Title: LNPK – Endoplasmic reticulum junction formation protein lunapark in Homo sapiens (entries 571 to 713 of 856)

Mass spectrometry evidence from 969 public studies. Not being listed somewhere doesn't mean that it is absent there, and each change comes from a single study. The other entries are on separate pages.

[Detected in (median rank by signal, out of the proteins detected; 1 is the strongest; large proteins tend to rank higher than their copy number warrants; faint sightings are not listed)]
* mammary xenograft tumor (Homo sapiens with Mus musculus)	#4400 of 8100 (1 study)
* CD34+ hematopoietic stem/progenitor cells	#4100 of 7000 (1 study)
* SNU-C5 cells (Homo sapiens with Escherichia coli)	#4700 of 9100 (1 study)
* RPMI-8226 cells	#3800 of 6200 (2 studies, 2700 to 5000)
* peripheral blood AML blasts	#3600 of 5500 (1 study)
* Flp-In 293 cells	#4300 of 7700 (1 study)
* SNU-C5 cells	#4400 of 8000 (1 study)
* OV81.2 cells	#4200 of 7200 (1 study)
* SD-1 cells	#3800 of 5700 (1 study)
* lung endothelial cells	#4600 of 8500 (1 study)
* A549-ACE2 cells (Homo sapiens with Severe acute respiratory syndrome coronavirus 2)	#3800 of 5700 (3 studies, 3400 to 4300)
* KYSE-270 cells	#4600 of 8300 (1 study)
* MelJuSo cells	#4100 of 6700 (1 study)
* SKOV3-IP1 cells	#4000 of 6300 (1 study)
* MRC-5 cells (Homo sapiens with Simian adenovirus Y25 with Severe acute respiratory syndrome coronavirus 2)	#3900 of 5900 (1 study)
* A549-ACE2 cells (Homo sapiens with Severe acute respiratory syndrome-related coronavirus)	#3900 of 5700 (1 study)
* HaCaT cells (Homo sapiens with Human alphaherpesvirus 1)	#3900 of 5800 (1 study)
* SW1463 cells	#4800 of 8600 (1 study)
* cardiac endothelial cells	#4800 of 8400 (1 study)
* kidney endothelial cells	#4800 of 8500 (1 study)
* TIG-3 cells	#4300 of 6700 (1 study)
* urothelial cells (Homo sapiens with BK polyomavirus)	#4600 of 7500 (1 study)
* aortic endothelial cells	#4900 of 8600 (1 study)
* choroid plexus organoids	#4200 of 6300 (1 study)
* urothelial cells	#4600 of 7500 (1 study)
* Ramos cells	#4300 of 6600 (3 studies, 2500 to 4400)
* A549 cells (Homo sapiens with Simian adenovirus Y25 with Severe acute respiratory syndrome coronavirus 2)	#4300 of 6400 (1 study)
* brain endothelial cells	#5000 of 8500 (1 study)
* embryoid bodies	#4700 of 7200 (1 study)
* endothelial colony forming cells	#5200 of 8300 (1 study)
* renal proximal tubular epithelial cells (Homo sapiens with BK polyomavirus)	#5300 of 7500 (1 study)

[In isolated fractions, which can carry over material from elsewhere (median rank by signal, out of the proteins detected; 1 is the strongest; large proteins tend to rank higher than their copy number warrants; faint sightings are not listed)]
* HEK293T cells, REEP5-positive ER membrane vesicles	#100 of 3700 (1 study)
* NBL-S cells, plasma membrane	#290 of 4800 (1 study)
* adipocytes, mitochondria	#190 of 2000 (1 study)
* HEK293T cells, SEC61b-positive ER membrane vesicles	#200 of 1700 (1 study)
* P493-6 cells, membranes	#270 of 2700 (1 study)
* neuroblastoma xenograft, plasma membrane	#380 of 4300 (1 study)
* NGP cells, plasma membrane	#470 of 5500 (1 study)
* Ewing sarcoma xenograft tumors, plasma membrane (Homo sapiens with Mus musculus)	#280 of 1800 (1 study)
* PC-3 cells, membranes	#560 of 4600 (1 study)
* cerebral cortex, microvessels	#670 of 6100 (1 study)
* adipocytes, extracellular vesicles	#260 of 920 (1 study)
* Kelly cells, plasma membrane	#520 of 3400 (1 study)
* SH-SY5Y cells, plasma membrane	#610 of 4600 (1 study)
* SK-N-BE(2)-C cells, plasma membrane	#640 of 4900 (1 study)
* HEK293 cells, mitochondria	#790 of 7000 (2 studies, 550 to 1000)
* A549 cells, early endosomes (Homo sapiens with Influenza A virus)	#820 of 7400 (1 study)
* retina, RIPA buffer extract	#650 of 4600 (1 study)
* HEK293 cells, polysome fractions 9-10	#520 of 2900 (1 study)
* SH-SY5Y cells, extracellular neuromelanin-like granules	#430 of 1900 (1 study)
* SHEP21N cells, membranes	#570 of 3200 (1 study)
* MRC-5 cells, membranes	#550 of 2800 (1 study)
* myoblasts, membranes	#570 of 3000 (1 study)
* IMR-5 cells, plasma membrane	#700 of 4500 (1 study)
* Caco-2 cells, membranes	#540 of 2600 (1 study)
* rhabdomyosarcoma cells, membranes	#700 of 4500 (1 study)
* NLF cells, plasma membrane	#710 of 4300 (1 study)
* lung adenocarcinoma cell lines, membranes	#500 of 2200 (1 study)
* ARPE-19 cells, late endosomes	#540 of 2400 (1 study)
* A549 cells, late endosomes (Homo sapiens with Influenza A virus)	#950 of 7200 (1 study)
* HEK293T cells, microsomes	#930 of 6400 (1 study)
* NB-EBC1 cells, plasma membrane	#870 of 5000 (1 study)
* fibroblasts, organelles	#1000 of 6700 (1 study)
* fibroblasts, organelles (Homo sapiens with Murine respirovirus)	#1100 of 6700 (1 study)
* fetal cortex cerebroids, insoluble extracellular matrix fraction	#650 of 2500 (1 study)
* MDA-MB-231 cells, membranes	#850 of 4300 (1 study)
* glioblastoma cells, mitochondria-associated membranes	#1100 of 7500 (1 study)
* liver, microsomes	#980 of 3800 (1 study)
* HEK293F cells, microsomes	#980 of 3500 (1 study)
* SK-N-AS cells, plasma membrane	#1100 of 4400 (1 study)
* retinal pigment epithelium, mitochondria-enriched fraction	#1100 of 4100 (1 study)
* engineered vascular tissue, soluble extract	#1600 of 8100 (1 study)
* retina, lysis buffer extract	#1200 of 4400 (1 study)
* hippocampus, RIPA buffer extract	#1200 of 4200 (1 study)
* metastatic melanoma tissue, extracellular vesicles	#1700 of 6000 (1 study)
* fibroblasts, nucleus	#1900 of 6600 (1 study)
* IMR-90 cells, soluble fraction	#2000 of 7100 (1 study)

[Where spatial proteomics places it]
* endoplasmic reticulum	Flp-In 293 cells, MRC-5 cells, fibroblasts, U2OS cells, liver, HEK293 cells, THP-1 cells, CFBE41o- cells, A549 cells

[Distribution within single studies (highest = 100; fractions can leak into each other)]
* biliary tract cancer cell lines 100, central nervous system cancer cell lines 87, thyroid cancer cells 65, skin cancer cell lines 62, down to haematopoietic and lymphoid cancer cell lines 35
* hCMEC/D3 cells crude membranes 100, hCMEC/D3 cells plasma membrane 71, HBMEC/ciB cells crude membranes 25, HBMEC/ciB cells plasma membrane 18
* HCC1187 cells 100, HCC70 cells 77, HCC1954 cells 76, HCC1569 cells 69, down to BT-549 cells 58
* HCC1419 cells 100, MDA-MB-157 cells 90, BT-20 cells 87, MCF7 cells 63, down to CAL-51 cells 47
* hepatocytes 100, hepatic stellate cells 62, Kupffer cells 43, liver sinusoidal endothelial cells 15
* foreskin fibroblasts 100, embryoid bodies 19, induced pluripotent stem cells 12
* RKO cells 100, HT-29 cells 96, induced pluripotent stem cells 33
* foreskin fibroblasts 100, embryoid bodies 56, embryonic stem cells 22
* foreskin fibroblasts 100, embryoid bodies 52, embryonic stem cells 33
* HL-60 cells 100, KG-1a cells 93, ML-2 cells 64, NB4 cells 50, down to ME-1 cells 13
* SK-MEL-3 cells 100, SH-4 cells 84, SK-MEL-1 cells 72, G-361 cells 59, down to A375 cells 9
* COG-LL-394h cells 100, DND-41 cells 95, BE-13 cells 89, PEER cells 83, down to A3 cells 38
* TT cells 100, COR-L24 cells 51, SU.86.86 cells 50, KYSE-270 cells 21
* Caco-2 cells membranes 100, SK-BR-3 cells membranes 41, PNT2 cells membranes 27
* iPSC-derived endothelial cells 100, induced pluripotent stem cells 36, HUVEC 15
* fractions of trophectoderm stem cells: nanovesicles 100, whole 31
* RPE1 cells 100, HEK293T cells 67, U2OS cells 47, HCT116 cells 40
* SNU-387 cells 100, Huh7 cells 43, HepG2 cells 34, SNU-182 cells 26, down to PLC/PRF/5 cells 15
* MCF7 cells 100, SK-MEL-147 cells 94, K562 cells 92, NCI-H1975 cells 91, down to Jurkat cells 49
* Panc 10.05 cells 100, SW1990 cells 88, AsPC-1 cells 83, HPAC cells 53, down to MIA PaCa-2 cells 43
* SNU-387 cells 100, Huh7 cells 44, HepG2 cells 34, PH5CH-LTm cells 32, down to PLC/PRF/5 cells 15
* SK-OV-3 cells 100, KURAMOCHI cells 93, CaOV3 cells 67, IGROV1 cells 62, down to OVSAHO cells 28
* K562 cells 100, NOMO-1 cells 93, MOLM-16 cells 42
* fractions of HEK293T cells: REEP5-positive ER membrane vesicles 100, microsomes 9, whole 3
* fractions of HEK293T cells: SEC61b-positive ER membrane vesicles 100, microsomes 17, whole 7
* fractions of MDA-MB-231 cells: large extracellular vesicles 100, blebbisomes 67, motile vesicles 55, small extracellular vesicles 30

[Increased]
* human ASC/TERT1 adipose-derived mesenchymal stem cells carrying an empty vector | osteogenic induction for 14 days vs growth medium (day 0), mock control cells | 2.4-fold (n=3)
* human bone marrow-derived mesenchymal stromal cells expanded in culture | adipogenic differentiation (14 days) vs undifferentiated | 1.9-fold (n=5)
* human CD4+ T cells infected in vitro with wild-type HIV-1 | tazemetostat vs DMSO, wild-type HIV-1 infection | 1.6-fold (n=6)
* human cerebral organoids derived from stem cells | day 25 vs day 0 of differentiation | 1.4-fold (n=4)
* human cerebral organoids derived from stem cells | day 43 vs day 0 of differentiation | 1.7-fold (n=4)
* human cerebral organoids derived from stem cells | day 70 vs day 0 of differentiation | 1.9-fold (n=4)
* human cerebral organoids derived from stem cells | day 120 vs day 0 of differentiation | 1.9-fold (n=4)
* human CHLA-10 Ewing sarcoma cells with doxycycline-inducible EWSR1-FLI1 shRNA | doxycycline-induced EWSR1-FLI1 knockdown vs untreated | 1.5-fold (n=3)
* differentiated epithelial cells of human colon organoids grown in vitro vs stem cells of human colon organoids grown in vitro | differentiated cells vs stem cells | 1.7-fold (n=3)
* 10-week cortical organoids differentiated from human induced pluripotent stem cells vs human induced pluripotent stem cells (UCLiOO017-A-1 line) | cortical organoids (IDMA medium) vs undifferentiated iPSCs | 48-fold (n=3)
* 10-week cortical organoids differentiated from human induced pluripotent stem cells vs human induced pluripotent stem cells (UCLiOO017-A-1 line) | cortical organoids (BrainPhys medium) vs undifferentiated iPSCs | 39-fold (n=3)
* cultured human cells (FamC set) | Torin plus ATR inhibitor vs Torin alone | 1.6-fold (n=4)
* cultured human cells (FamB set) | Torin plus ATR inhibitor vs Torin alone | 1.4-fold (n=4)
* cultured human cells | STM METTL3 inhibitor vs DMSO | 1.3-fold (n=4)
* human neural stem cells differentiated in culture for 14 days vs human neural stem cells in culture | 14 days of differentiation (PBS) vs undifferentiated | 1.8-fold (n=3)
* human neocortex-derived neuroepithelial stem cell cultures | 120 days of differentiation vs undifferentiated stem cells | 1.6-fold (n=2)
* adipocytes differentiated in culture from stromal vascular fraction cells of human subcutaneous adipose tissue | rosiglitazone vs solvent control | 1.7-fold (n=7)
* embryoid bodies differentiated from human hi12 iPSCs vs human hi12 induced pluripotent stem cells | embryoid bodies vs iPSCs | 1.6-fold (n=3)
* embryoid bodies differentiated from human H9 embryonic stem cells vs human H9 embryonic stem cells | embryoid body differentiation vs undifferentiated stem cells | 1.9-fold (n=3)
* embryoid bodies differentiated from human HS980 embryonic stem cells vs human HS980 embryonic stem cells | embryoid body differentiation vs undifferentiated stem cells | 1.4-fold (n=3)
* human EW-7 Ewing sarcoma cells with doxycycline-inducible EWSR1-FLI1 shRNA | doxycycline-induced EWSR1-FLI1 knockdown vs untreated | 1.6-fold (n=3)
* patient-derived GNS166 glioma stem cells cultured as adherent neural stem cell cultures | 5 µM FRB44 vs untreated | 1.6-fold (n=4)
* human HCC827 lung adenocarcinoma cells | gefitinib-resistant HCC827/GR vs parental HCC827 | 2.1-fold (n=3)
* mitoplasts from human HEK293 cells | ATPAF1, ATPAF2 and FMC1 triple knockout vs wild type | 1.8-fold (n=2)
* CD34-positive hematopoietic stem cells from mobilized peripheral blood of healthy donors, expanded in vitro | 14 days on 2D polystyrene vs day 0 | 1.7-fold (n=4)
* CD34-positive hematopoietic stem cells from mobilized peripheral blood of healthy donors, expanded in vitro | 14 days on 3D PDMS scaffolds vs day 0 | 1.7-fold (n=4)
* human hTERT RPE-1 retinal pigment epithelial cells | ionizing radiation-induced senescence vs proliferating cells | 2-fold (n=4)
* proliferative early-passage human IMR90 lung fibroblasts | Inflachromene (5 days) vs untreated | 1.5-fold (n=3)
* induced hepatocytes differentiated from human iPSCs in culture vs human induced pluripotent stem cells | induced hepatocytes vs iPSCs, both control | 4.3-fold (n=5)
* human hiPSC-derived Ngn2-induced neurons vs human hiPSCs | Ngn2-induced neurons (18 days) vs hiPSCs | 17-fold (n=2)
* H9 human embryonic stem cells differentiating into induced neurons by NGN2 induction | day 1 vs day 0 of neuronal differentiation | 1.4-fold (n=2)
* H9 human embryonic stem cells differentiating into induced neurons by NGN2 induction | day 2 vs day 0 of neuronal differentiation | 2-fold (n=2)
* H9 human embryonic stem cells differentiating into induced neurons by NGN2 induction | day 4 vs day 0 of neuronal differentiation | 2-fold (n=2)
* H9 human embryonic stem cells differentiating into induced neurons by NGN2 induction | day 6 vs day 0 of neuronal differentiation | 2.5-fold (n=2); this study has 3 more such comparisons
* human iPSC-derived NGN2-induced glial-free excitatory neurons (igNeurons) differentiated from iPSCs | 9 days of differentiation vs undifferentiated iPSCs | 6.7-fold (n=3)
* human iPSC-derived NGN2-induced glial-free excitatory neurons (igNeurons) differentiated from iPSCs | day 40 neurons vs undifferentiated iPSCs | 4.1-fold (n=3)
* human H9 embryonic stem cell-derived induced neurons at day 20 of differentiation | ATG12 knockout vs wild type | 1.4-fold (n=4)
* human iPSC-derived cells carrying doxycycline-inducible NGN2, cultured feeder-free | day 7 of neuronal induction vs undifferentiated iPSCs | 8-fold (n=3)
* human iPSC-derived cells carrying doxycycline-inducible NGN2, cultured feeder-free | day 14 of neuronal induction vs undifferentiated iPSCs | 9.1-fold (n=3)